## Paracoccidioides brasiliensis PADG_02145 (Alpha-1,4 glucan phosphorylase) [C1G1X9]

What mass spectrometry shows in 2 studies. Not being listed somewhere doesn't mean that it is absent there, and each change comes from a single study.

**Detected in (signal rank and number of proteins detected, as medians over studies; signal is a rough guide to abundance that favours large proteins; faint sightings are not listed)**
  yeast cells: no. 170 of 1200 (1 study)
  cultured cells: no. 520 of 1800 (1 study)

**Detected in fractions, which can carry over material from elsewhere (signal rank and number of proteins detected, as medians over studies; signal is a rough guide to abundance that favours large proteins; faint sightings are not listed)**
  cultured cells, extracellular vesicles: no. 79 of 660 (1 study)